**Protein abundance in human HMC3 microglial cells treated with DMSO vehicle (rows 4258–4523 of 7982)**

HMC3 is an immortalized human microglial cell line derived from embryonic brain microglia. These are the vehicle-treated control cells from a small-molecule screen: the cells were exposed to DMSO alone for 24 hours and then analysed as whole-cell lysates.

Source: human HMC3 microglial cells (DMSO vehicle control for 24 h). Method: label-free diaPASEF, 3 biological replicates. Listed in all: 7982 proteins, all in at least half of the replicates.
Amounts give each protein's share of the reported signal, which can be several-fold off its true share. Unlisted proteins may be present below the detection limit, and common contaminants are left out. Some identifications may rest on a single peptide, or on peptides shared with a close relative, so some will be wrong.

TADA2B (Transcriptional adapter 2-beta) [Q86TJ2]: 26 ppm; DGUOK (Deoxyguanosine kinase, mitochondrial) [Q16854]: 26 ppm; RAB3GAP2 (Rab3 GTPase-activating protein non-catalytic subunit) [Q9H2M9]: 26 ppm; ADSL (Adenylosuccinate lyase) [P30566]: 26 ppm; COQ9 (Ubiquinone biosynthesis protein COQ9, mitochondrial) [O75208]: 26 ppm; PRKAB1 (5'-AMP-activated protein kinase subunit beta-1) [Q9Y478]: 26 ppm; AP1G2 (AP-1 complex subunit gamma-like 2) [O75843]: 26 ppm; KANSL2 (KAT8 regulatory NSL complex subunit 2) [Q9H9L4]: 26 ppm; ESS2 (Splicing factor ESS-2 homolog) [Q96DF8]: 26 ppm; UNG (Uracil-DNA glycosylase) [P13051]: 26 ppm; CDR2 (Cerebellar degeneration-related protein 2) [Q01850]: 26 ppm; STX17 (Syntaxin-17) [P56962]: 26 ppm; POGLUT2 (Protein O-glucosyltransferase 2) [Q6UW63]: 26 ppm; HMMR (Hyaluronan mediated motility receptor) [O75330]: 26 ppm; POLA2 (DNA polymerase alpha subunit B) [Q14181]: 26 ppm; PGM3 (Phosphoacetylglucosamine mutase) [O95394]: 26 ppm; EIF1 (Eukaryotic translation initiation factor 1) [P41567]: 26 ppm; WDR20 (WD repeat-containing protein 20) [Q8TBZ3]: 26 ppm; GSTZ1 (Maleylacetoacetate isomerase) [O43708]: 26 ppm.
CERS6 (Ceramide synthase 6) [Q6ZMG9]: 26 ppm; STK24 (Serine/threonine-protein kinase 24) [Q9Y6E0]: 26 ppm; CUL1 (Cullin-1) [Q13616]: 26 ppm; NSUN4 (5-cytosine rRNA methyltransferase NSUN4) [Q96CB9]: 26 ppm; FHOD1 (FH1/FH2 domain-containing protein 1) [Q9Y613]: 26 ppm; EPM2A (Laforin, isoform 9) [B3EWF7]: 26 ppm; MORC3 (MORC family CW-type zinc finger protein 3) [Q14149]: 26 ppm; EPM2AIP1 (EPM2A-interacting protein 1) [Q7L775]: 26 ppm; PATZ1 (POZ-, AT hook-, and zinc finger-containing protein 1) [Q9HBE1]: 26 ppm; EFR3A (Protein EFR3 homolog A) [Q14156]: 26 ppm; SERF2 (Small EDRK-rich factor 2) [P84101]: 26 ppm; PCBD2 (Pterin-4-alpha-carbinolamine dehydratase 2) [Q9H0N5]: 26 ppm; PRKACA/PRKACB (cAMP-dependent protein kinase catalytic subunit alpha) [P17612]: 25 ppm; BOLA1 (BolA-like protein 1) [Q9Y3E2]: 25 ppm; TONSL (Tonsoku-like protein) [Q96HA7]: 25 ppm; LAMTOR4 (Ragulator complex protein LAMTOR4) [Q0VGL1]: 25 ppm; ACTR5 (Actin-related protein 5) [Q9H9F9]: 25 ppm; HBS1L (HBS1-like protein) [Q9Y450]: 25 ppm; DCUN1D1 (DCN1-like protein 1) [Q96GG9]: 25 ppm.
WDR54 (WD repeat-containing protein 54) [Q9H977]: 25 ppm; FBRS (Probable fibrosin-1) [Q9HAH7]: 25 ppm; PPP1R12C (Protein phosphatase 1 regulatory subunit 12C) [Q9BZL4]: 25 ppm; BRCC3 (Lys-63-specific deubiquitinase BRCC36) [P46736]: 25 ppm; C11orf54 (Ester hydrolase C11orf54) [Q9H0W9]: 25 ppm; KNOP1 (Lysine-rich nucleolar protein 1) [Q1ED39]: 25 ppm; SUPT3H (Transcription initiation protein SPT3 homolog) [O75486]: 25 ppm; INTS11 (Integrator complex subunit 11) [Q5TA45]: 25 ppm; CNNM4 (Metal transporter CNNM4) [Q6P4Q7]: 25 ppm; PDK3 ([Pyruvate dehydrogenase (acetyl-transferring)] kinase isozyme 3, mitochondrial) [Q15120]: 25 ppm; DCAF8 (DDB1- and CUL4-associated factor 8) [Q5TAQ9]: 25 ppm; PPP4C (Serine/threonine-protein phosphatase 4 catalytic subunit) [P60510]: 25 ppm; ENTPD5 (Nucleoside diphosphate phosphatase ENTPD5) [O75356]: 25 ppm; GPATCH1 (G patch domain-containing protein 1) [Q9BRR8]: 25 ppm; SYTL4 (Synaptotagmin-like protein 4) [Q96C24]: 25 ppm; SLC35E1 (Solute carrier family 35 member E1) [Q96K37]: 25 ppm; KDM1B (Lysine-specific histone demethylase 2) [Q8NB78]: 25 ppm; GBF1 (Golgi-specific brefeldin A-resistance guanine nucleotide exchange factor 1) [Q92538]: 25 ppm; ATF2 (Cyclic AMP-dependent transcription factor ATF-2) [P15336]: 25 ppm.
ATG4B (Cysteine protease ATG4B) [Q9Y4P1]: 25 ppm; NHSL3 (NHS-like protein 3) [Q9P206]: 25 ppm; SELENOT (Thioredoxin reductase-like selenoprotein T) [P62341]: 25 ppm; ATP5MJ (ATP synthase F(0) complex subunit j, mitochondrial) [P56378]: 25 ppm; MTERF3 (Transcription termination factor 3, mitochondrial) [Q96E29]: 25 ppm; SUOX (Sulfite oxidase, mitochondrial) [P51687]: 25 ppm; TTLL12 (Tubulin--tyrosine ligase-like protein 12) [Q14166]: 25 ppm; PDCD10 (Programmed cell death protein 10) [Q9BUL8]: 25 ppm; MED20 (Mediator of RNA polymerase II transcription subunit 20) [Q9H944]: 25 ppm; IRGQ (Immunity-related GTPase family Q protein) [Q8WZA9]: 25 ppm; HSPA14 (Heat shock 70 kDa protein 14) [Q0VDF9]: 25 ppm; UBE2J2 (Ubiquitin-conjugating enzyme E2 J2) [Q8N2K1]: 25 ppm; ASAP3 (Arf-GAP with SH3 domain, ANK repeat and PH domain-containing protein 3) [Q8TDY4]: 25 ppm; CASP3 (Caspase-3) [P42574]: 25 ppm; PPP1R11 (E3 ubiquitin-protein ligase PPP1R11) [O60927]: 25 ppm; SPINDOC (Spindlin interactor and repressor of chromatin-binding protein) [Q9BUA3]: 25 ppm; NRK (Nik-related protein kinase) [Q7Z2Y5]: 25 ppm; WDR77 (Methylosome protein WDR77) [Q9BQA1]: 25 ppm; NT5C2 (Cytosolic purine 5'-nucleotidase) [P49902]: 25 ppm.
IQGAP3 (Ras GTPase-activating-like protein IQGAP3) [Q86VI3]: 25 ppm; SUFU (Suppressor of fused homolog) [Q9UMX1]: 25 ppm; MAN2A1 (Alpha-mannosidase 2) [Q16706]: 25 ppm; ARNT (Aryl hydrocarbon receptor nuclear translocator) [P27540]: 25 ppm; EXOG (Nuclease EXOG, mitochondrial) [Q9Y2C4]: 25 ppm; PKN2 (Serine/threonine-protein kinase N2) [Q16513]: 25 ppm; PHLDB2 (Pleckstrin homology-like domain family B member 2) [Q86SQ0]: 25 ppm; CLN6 (Ceroid-lipofuscinosis neuronal protein 6) [Q9NWW5]: 25 ppm; ATP6V1H (V-type proton ATPase subunit H) [Q9UI12]: 25 ppm; PTTG1/PTTG2 (Securin) [O95997]: 25 ppm; POLR1F (DNA-directed RNA polymerase I subunit RPA43) [Q3B726]: 25 ppm; LIMS1/LIMS2 (LIM and senescent cell antigen-like-containing domain protein 1) [P48059]: 25 ppm; TAF9B (Transcription initiation factor TFIID subunit 9B) [Q9HBM6]: 25 ppm; LRRC8C (Volume-regulated anion channel subunit LRRC8C) [Q8TDW0]: 25 ppm; CLMN (Calmin) [Q96JQ2]: 25 ppm; VAC14 (Protein VAC14 homolog) [Q08AM6]: 25 ppm; TCEAL4 (Transcription elongation factor A protein-like 4) [Q96EI5]: 25 ppm; RANBP6 (Ran-binding protein 6) [O60518]: 25 ppm; GHITM (Growth hormone-inducible transmembrane protein) [Q9H3K2]: 25 ppm.
RPS6KA3/RPS6KA1 (Ribosomal protein S6 kinase alpha-3) [P51812]: 25 ppm; SENP1 (Sentrin-specific protease 1) [Q9P0U3]: 25 ppm; GMPPA (Mannose-1-phosphate guanylyltransferase regulatory subunit alpha) [Q96IJ6]: 25 ppm; STIM2 (Stromal interaction molecule 2) [Q9P246]: 25 ppm; MICA (MHC class I polypeptide-related sequence A) [Q29983]: 25 ppm; CTDSPL2 (CTD small phosphatase-like protein 2) [Q05D32]: 25 ppm; LIG1 (DNA ligase 1) [P18858]: 25 ppm; MMS19 (MMS19 nucleotide excision repair protein homolog) [Q96T76]: 25 ppm; TERF2 (Telomeric repeat-binding factor 2) [Q15554]: 25 ppm; C19orf47 (Uncharacterized protein C19orf47) [Q8N9M1]: 25 ppm; PGP (Glycerol-3-phosphate phosphatase) [A6NDG6]: 25 ppm; ZNF598 (E3 ubiquitin-protein ligase ZNF598) [Q86UK7]: 25 ppm; EDEM3 (ER degradation-enhancing alpha-mannosidase-like protein 3) [Q9BZQ6]: 25 ppm; ZNF644 (Zinc finger protein 644) [Q9H582]: 25 ppm; GFUS (GDP-L-fucose synthase) [Q13630]: 25 ppm; FYTTD1 (UAP56-interacting factor) [Q96QD9]: 25 ppm; CEP250 (Centrosome-associated protein CEP250) [Q9BV73]: 25 ppm; MAN2A2 (Alpha-mannosidase 2x) [P49641]: 25 ppm; CYTH2 (Cytohesin-2) [Q99418]: 25 ppm.
PRKCE (Protein kinase C epsilon type) [Q02156]: 25 ppm; TOR3A (Torsin-3A) [Q9H497]: 25 ppm; MED23 (Mediator of RNA polymerase II transcription subunit 23) [Q9ULK4]: 25 ppm; CHST14 (Carbohydrate sulfotransferase 14) [Q8NCH0]: 25 ppm; GTF2H1 (General transcription factor IIH subunit 1) [P32780]: 25 ppm; MGST3 (Glutathione S-transferase 3, mitochondrial) [O14880]: 25 ppm; ELL (RNA polymerase II elongation factor ELL) [P55199]: 25 ppm; FHL1 (Four and a half LIM domains protein 1) [Q13642]: 25 ppm; SLC39A6 (Zinc transporter ZIP6) [Q13433]: 25 ppm; BCL7C (B-cell CLL/lymphoma 7 protein family member C) [Q8WUZ0]: 25 ppm; FAM91A1 (Protein FAM91A1) [Q658Y4]: 24 ppm; DCUN1D3 (DCN1-like protein 3) [Q8IWE4]: 24 ppm; NECAP2 (Adaptin ear-binding coat-associated protein 2) [Q9NVZ3]: 24 ppm; NYAP2 (Neuronal tyrosine-phosphorylated phosphoinositide-3-kinase adapter 2) [Q9P242]: 24 ppm; EIF2AK3 (Eukaryotic translation initiation factor 2-alpha kinase 3) [Q9NZJ5]: 24 ppm; ANAPC1 (Anaphase-promoting complex subunit 1) [Q9H1A4]: 24 ppm; NBN (Nibrin) [O60934]: 24 ppm; RFFL (E3 ubiquitin-protein ligase rififylin) [Q8WZ73]: 24 ppm; GPRC5C (G-protein coupled receptor family C group 5 member C) [Q9NQ84]: 24 ppm.
AP1S2 (AP-1 complex subunit sigma-2) [P56377]: 24 ppm; ULBP2 (UL16-binding protein 2) [Q9BZM5]: 24 ppm; CHD8 (Chromodomain-helicase-DNA-binding protein 8) [Q9HCK8]: 24 ppm; ANTKMT (Adenine nucleotide translocase lysine N-methyltransferase) [Q9BQD7]: 24 ppm; MAFG/MAFK (Transcription factor MafG) [O15525]: 24 ppm; UXS1 (UDP-glucuronic acid decarboxylase 1) [Q8NBZ7]: 24 ppm; ZWINT (Outer kinetochore KNL1 complex subunit ZWINT) [O95229]: 24 ppm; CDC34/UBE2R2 (Ubiquitin-conjugating enzyme E2 R1) [P49427]: 24 ppm; DCPS (m7GpppX diphosphatase) [Q96C86]: 24 ppm; NECTIN3 (Nectin-3) [Q9NQS3]: 24 ppm; IFI30 (Gamma-interferon-inducible lysosomal thiol reductase) [P13284]: 24 ppm; RNASET2 (Ribonuclease T2) [O00584]: 24 ppm; LRIT3 (Leucine-rich repeat, immunoglobulin-like domain and transmembrane domain-containing protein 3) [Q3SXY7]: 24 ppm; MTHFS (5-formyltetrahydrofolate cyclo-ligase) [P49914]: 24 ppm; CCDC22 (Coiled-coil domain-containing protein 22) [O60826]: 24 ppm; SQLE (Squalene monooxygenase) [Q14534]: 24 ppm; UBE3A (Ubiquitin-protein ligase E3A) [Q05086]: 24 ppm; PGM2 (Phosphopentomutase) [Q96G03]: 24 ppm; PTPA (Serine/threonine-protein phosphatase 2A activator) [Q15257]: 24 ppm.
EAPP (E2F-associated phosphoprotein) [Q56P03]: 24 ppm; EIF2D (Eukaryotic translation initiation factor 2D) [P41214]: 24 ppm; ARAP1 (Arf-GAP with Rho-GAP domain, ANK repeat and PH domain-containing protein 1) [Q96P48]: 24 ppm; CARM1 (Histone-arginine methyltransferase CARM1) [Q86X55]: 24 ppm; SV2A (Synaptic vesicle glycoprotein 2A) [Q7L0J3]: 24 ppm; MT1B (Metallothionein-1B) [P07438]: 24 ppm; DDX12P/DDX11 (Putative ATP-dependent DNA helicase DDX12) [Q92771]: 24 ppm; DMAC2L (ATP synthase subunit s, mitochondrial) [Q99766]: 24 ppm; LRBA (Lipopolysaccharide-responsive and beige-like anchor protein) [P50851]: 24 ppm; CCNY (Cyclin-Y) [Q8ND76]: 24 ppm; POLG (DNA polymerase subunit gamma-1) [P54098]: 24 ppm; TRAM1 (Translocating chain-associated membrane protein 1) [Q15629]: 24 ppm; STS (Steryl-sulfatase) [P08842]: 24 ppm; FITM2 (Acyl-coenzyme A diphosphatase FITM2) [Q8N6M3]: 24 ppm; PPP2R2A (Serine/threonine-protein phosphatase 2A 55 kDa regulatory subunit B alpha isoform) [P63151]: 24 ppm; NCKIPSD (NCK-interacting protein with SH3 domain) [Q9NZQ3]: 24 ppm; TUBGCP3 (Gamma-tubulin complex component 3) [Q96CW5]: 24 ppm; HMG20B (SWI/SNF-related matrix-associated actin-dependent regulator of chromatin subfamily E member 1-related) [Q9P0W2]: 24 ppm; RARG (Retinoic acid receptor gamma) [P13631]: 24 ppm.
MT-ND1 (NADH-ubiquinone oxidoreductase chain 1) [P03886]: 24 ppm; ZNF281 (Zinc finger protein 281) [Q9Y2X9]: 24 ppm; UFC1 (Ubiquitin-fold modifier-conjugating enzyme 1) [Q9Y3C8]: 24 ppm; HIGD2A (HIG1 domain family member 2A, mitochondrial) [Q9BW72]: 24 ppm; GREM1 (Gremlin-1) [O60565]: 24 ppm; UVRAG (UV radiation resistance-associated gene protein) [Q9P2Y5]: 24 ppm; IGF1R (Insulin-like growth factor 1 receptor) [P08069]: 24 ppm; CCDC88A (Girdin) [Q3V6T2]: 24 ppm; RAI1 (Retinoic acid-induced protein 1) [Q7Z5J4]: 24 ppm; ARPP19 (cAMP-regulated phosphoprotein 19) [P56211]: 24 ppm; ZNF512B (Zinc finger protein 512B) [Q96KM6]: 24 ppm; RRAGB (Ras-related GTP-binding protein B) [Q5VZM2]: 24 ppm; PSMD14 (26S proteasome non-ATPase regulatory subunit 14) [O00487]: 24 ppm; KIF19 (Kinesin-like protein KIF19) [Q2TAC6]: 24 ppm; DHX35 (Probable ATP-dependent RNA helicase DHX35) [Q9H5Z1]: 24 ppm; SLC1A4 (Neutral amino acid transporter A) [P43007]: 24 ppm; UPF2 (Regulator of nonsense transcripts 2) [Q9HAU5]: 24 ppm; ADISSP (Adipose-secreted signaling protein) [Q9GZN8]: 24 ppm; CEP170B (Centrosomal protein of 170 kDa protein B) [Q9Y4F5]: 24 ppm.
ASCC2 (Activating signal cointegrator 1 complex subunit 2) [Q9H1I8]: 24 ppm; WASHC5 (WASH complex subunit 5) [Q12768]: 24 ppm; RAP1GDS1 (Rap1 GTPase-GDP dissociation stimulator 1) [P52306]: 24 ppm; ABHD14A (Protein ABHD14A) [Q9BUJ0]: 23 ppm; NAA38 (N-alpha-acetyltransferase 38, NatC auxiliary subunit) [Q9BRA0]: 23 ppm; TMEM68 (DGAT1/2-independent enzyme synthesizing storage lipids) [Q96MH6]: 23 ppm; STK25/STK26/STK24 (Serine/threonine-protein kinase 25) [O00506]: 23 ppm; TCIRG1 (V-type proton ATPase 116 kDa subunit a 3) [Q13488]: 23 ppm; CFAP20 (Cilia- and flagella-associated protein 20) [Q9Y6A4]: 23 ppm; TFIP11 (Tuftelin-interacting protein 11) [Q9UBB9]: 23 ppm; NCAPD3 (Condensin-2 complex subunit D3) [P42695]: 23 ppm; GON7 (EKC/KEOPS complex subunit GON7) [Q9BXV9]: 23 ppm; BLOC1S1 (Biogenesis of lysosome-related organelles complex 1 subunit 1) [P78537]: 23 ppm; ADCY6 (Adenylate cyclase type 6) [O43306]: 23 ppm; FNTA (Protein farnesyltransferase/geranylgeranyltransferase type-1 subunit alpha) [P49354]: 23 ppm; TMBIM1 (Protein lifeguard 3) [Q969X1]: 23 ppm; SFXN4 (Sideroflexin-4) [Q6P4A7]: 23 ppm; FAM168B (Myelin-associated neurite-outgrowth inhibitor) [A1KXE4]: 23 ppm; TAF5 (Transcription initiation factor TFIID subunit 5) [Q15542]: 23 ppm.
PLSCR3 (Phospholipid scramblase 3) [Q9NRY6]: 23 ppm; GPATCH8 (G patch domain-containing protein 8) [Q9UKJ3]: 23 ppm; AKAP9 (A-kinase anchor protein 9) [Q99996]: 23 ppm; LYSMD3 (LysM and putative peptidoglycan-binding domain-containing protein 3) [Q7Z3D4]: 23 ppm; GPSM1 (G-protein-signaling modulator 1) [Q86YR5]: 23 ppm; TIMELESS (Protein timeless homolog) [Q9UNS1]: 23 ppm; SETD7 (Histone-lysine N-methyltransferase SETD7) [Q8WTS6]: 23 ppm; EIF4ENIF1 (Eukaryotic translation initiation factor 4E transporter) [Q9NRA8]: 23 ppm; KIF1B (Kinesin-like protein KIF1B) [O60333]: 23 ppm; SHISA4 (Protein shisa-4) [Q96DD7]: 23 ppm; MBD4 (Methyl-CpG-binding domain protein 4) [O95243]: 23 ppm; RPE (Ribulose-phosphate 3-epimerase) [Q96AT9]: 23 ppm; POP4 (Ribonuclease P protein subunit p29) [O95707]: 23 ppm; CMTR1 (Cap-specific mRNA (nucleoside-2'-O-)-methyltransferase 1) [Q8N1G2]: 23 ppm; NAA35 (N-alpha-acetyltransferase 35, NatC auxiliary subunit) [Q5VZE5]: 23 ppm; ARID3A (AT-rich interactive domain-containing protein 3A) [Q99856]: 23 ppm; SP1 (Transcription factor Sp1) [P08047]: 23 ppm; TBCE (Tubulin-specific chaperone E) [Q15813]: 23 ppm; HECTD1 (E3 ubiquitin-protein ligase HECTD1) [Q9ULT8]: 23 ppm.
ZBTB4 (Zinc finger and BTB domain-containing protein 4) [Q9P1Z0]: 23 ppm; CCNYL1 (Cyclin-Y-like protein 1) [Q8N7R7]: 23 ppm; ZCRB1 (Zinc finger CCHC-type and RNA-binding motif-containing protein 1) [Q8TBF4]: 23 ppm; IL17RA (Interleukin-17 receptor A) [Q96F46]: 23 ppm; DESI2 (Deubiquitinase DESI2) [Q9BSY9]: 23 ppm; ZFP36L2/ZFP36L1 (mRNA decay activator protein ZFP36L2) [P47974]: 23 ppm; GINS4 (DNA replication complex GINS protein SLD5) [Q9BRT9]: 23 ppm; DSCC1 (Sister chromatid cohesion protein DCC1) [Q9BVC3]: 23 ppm; TMEM70 (Transmembrane protein 70, mitochondrial) [Q9BUB7]: 23 ppm; TRMT1L (tRNA (guanine(27)-N(2))-dimethyltransferase) [Q7Z2T5]: 23 ppm; PLD2 (Phospholipase D2) [O14939]: 23 ppm; TRUB2 (Pseudouridylate synthase TRUB2, mitochondrial) [O95900]: 23 ppm; GNPNAT1 (Glucosamine 6-phosphate N-acetyltransferase) [Q96EK6]: 23 ppm; NSRP1 (Nuclear speckle splicing regulatory protein 1) [Q9H0G5]: 23 ppm; EMB (Embigin) [Q6PCB8]: 23 ppm; UBAC2 (Ubiquitin-associated domain-containing protein 2) [Q8NBM4]: 23 ppm; CACUL1 (CDK2-associated and cullin domain-containing protein 1) [Q86Y37]: 23 ppm; EOGT (EGF domain-specific O-linked N-acetylglucosamine transferase) [Q5NDL2]: 23 ppm; RBM45 (RNA-binding protein 45) [Q8IUH3]: 23 ppm.
NFRKB (Nuclear factor related to kappa-B-binding protein) [Q6P4R8]: 23 ppm; SIPA1L3 (Signal-induced proliferation-associated 1-like protein 3) [O60292]: 23 ppm; SLC25A29 (Mitochondrial basic amino acids transporter) [Q8N8R3]: 23 ppm; TTI1 (TELO2-interacting protein 1 homolog) [O43156]: 23 ppm; TNRC6A (Trinucleotide repeat-containing gene 6A protein) [Q8NDV7]: 23 ppm; LIN37 (Protein lin-37 homolog) [Q96GY3]: 23 ppm; ZC3H8 (Zinc finger CCCH domain-containing protein 8) [Q8N5P1]: 23 ppm; UBASH3A (Ubiquitin-associated and SH3 domain-containing protein A) [P57075]: 23 ppm; ASCC3 (Activating signal cointegrator 1 complex subunit 3) [Q8N3C0]: 23 ppm; VEZT (Vezatin) [Q9HBM0]: 23 ppm; ARRB2 (Beta-arrestin-2) [P32121]: 23 ppm; STK10 (Serine/threonine-protein kinase 10) [O94804]: 23 ppm; RRAGC (Ras-related GTP-binding protein C) [Q9HB90]: 23 ppm; USP9Y/USP9X (Ubiquitin carboxyl-terminal hydrolase 9Y) [O00507]: 23 ppm; CNOT4 (CCR4-NOT transcription complex subunit 4) [O95628]: 23 ppm; TRIM3 (Tripartite motif-containing protein 3) [O75382]: 23 ppm; EXOC2 (Exocyst complex component 2) [Q96KP1]: 23 ppm; CUL2 (Cullin-2) [Q13617]: 23 ppm; RPL22L1 (Ribosomal protein eL22-like) [Q6P5R6]: 23 ppm.